== Cricetulus griseus Heterogeneous nuclear ribonucleoprotein A3 (I79_022116) ==

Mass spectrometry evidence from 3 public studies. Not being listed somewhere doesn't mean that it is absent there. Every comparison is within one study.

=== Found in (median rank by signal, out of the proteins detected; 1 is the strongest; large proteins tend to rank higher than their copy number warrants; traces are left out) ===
• CHO-K1GS cells | #430 of 4700 (1 study)
• CHO-K1 cells | #1200 of 3700 (2 studies, 960 to 1400)

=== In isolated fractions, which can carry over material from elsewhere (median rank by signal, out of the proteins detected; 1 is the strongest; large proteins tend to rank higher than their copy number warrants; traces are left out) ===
• CHO cells, subcellular fractions pooled | #820 of 4600 (1 study)